Fbln2, Fibulin-2, Rattus norvegicus

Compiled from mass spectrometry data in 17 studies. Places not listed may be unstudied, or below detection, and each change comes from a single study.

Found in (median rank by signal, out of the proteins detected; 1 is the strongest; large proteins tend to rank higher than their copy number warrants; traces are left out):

- bone marrow mesenchymal stromal cells [rank 20 of 7300 (1 study)]
- biotube graft [rank 75 of 1600 (1 study)]
- cardiomyocyte-neuron co-culture [rank 360 of 2500 (1 study)]
- cardiac fibroblasts [rank 490 of 2800 (1 study)]
- cardiomyocytes [rank 840 of 4200 (2 studies, 800 to 890)]
- skin [rank 370 of 780 (1 study)]
- cerebrospinal fluid [rank 570 of 990 (1 study)]
- right atrium [rank 2300 of 5700 (1 study)]
- heart [rank 2700 of 6400 (3 studies, 2600 to 4000)]
- left atrium [rank 2600 of 5600 (1 study)]
- right ventricle [rank 3000 of 5300 (1 study)]
- primitive heart tube [rank 4200 of 7100 (1 study)]
- left ventricle [rank 3700 of 5400 (1 study)]
- heart primordium [rank 4400 of 7200 (1 study)]

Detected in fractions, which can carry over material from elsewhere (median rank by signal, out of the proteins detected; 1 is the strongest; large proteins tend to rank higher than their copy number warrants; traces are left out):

- L6 myoblasts, membranes [rank 1000 of 6200 (1 study)]

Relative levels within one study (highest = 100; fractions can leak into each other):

- right atrium 100, left atrium 70, right ventricle 56, left ventricle 24

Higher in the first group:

- NHE6 knockout vs wild type [hippocampus of young (1.5-month-old) male rats]: 1.3× (n=7)
- 3 days of differentiation vs undifferentiated myoblasts [membrane-enriched fraction of rat L6 myoblast cell line differentiated into myotubes]: 1.3× (n=3)
- Tbx18 transduction vs GFP transduction [neonatal rat ventricular myocytes in culture]: 3× (n=5)

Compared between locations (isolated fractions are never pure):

- cardiac fibroblasts vs cardiomyocytes [Rattus norvegicus]: 1.9× higher (n=3)
- defect callus with scaffold vs contralateral bone, diabetic rats, 42 days [femoral bone tissue of rats]: 2.2× higher (n=4)
- defect callus with scaffold vs contralateral bone, non-diabetic rats, 21 days [femoral bone tissue of rats]: 2.5× higher (n=4)
- defect callus with scaffold vs contralateral bone, diabetic rats, 21 days [femoral bone tissue of rats]: 1.9× higher (n=4)
- left atrium vs left ventricle [heart tissue of rats]: 2.9× higher (n=3)
- right atrium vs right ventricle [heart tissue of rats]: 1.8× higher (n=3)

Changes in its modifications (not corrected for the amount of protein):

- S362 phosphorylation (G3V6X1): hyperosmotic stress vs untreated [differentiated rat L6 myotubes]: 8× higher (n=3)
- S574 phosphorylation (G3V6X1): hyperosmotic stress vs untreated [differentiated rat L6 myotubes]: 2.2× higher (n=3)